# Homo sapiens cDNA FLJ75699, highly similar to Homo sapiens osteoclast stimulating factor 1 (OSTF1), mRNA (A8K646)

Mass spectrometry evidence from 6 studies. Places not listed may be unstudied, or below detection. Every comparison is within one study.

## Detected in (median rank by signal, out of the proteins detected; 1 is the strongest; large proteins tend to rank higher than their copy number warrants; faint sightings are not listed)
* coronary artery smooth muscle cells  rank 1300 of 3600 (2 studies, 1200 to 1500)
* T2 cells  rank 1900 of 4700 (1 study)
* gingival fibroblasts (Homo sapiens with Human alphaherpesvirus 1)  rank 2400 of 5200 (1 study)
* craniopharyngioma  rank 2700 of 5300 (1 study)

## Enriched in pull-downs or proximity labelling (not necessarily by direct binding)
* streptavidin pull-downs of cell-surface proximity-labelled human MEL562 melanoma cells | TLR7 probe vs IgG control | quantified only in TLR7 probe (n=3)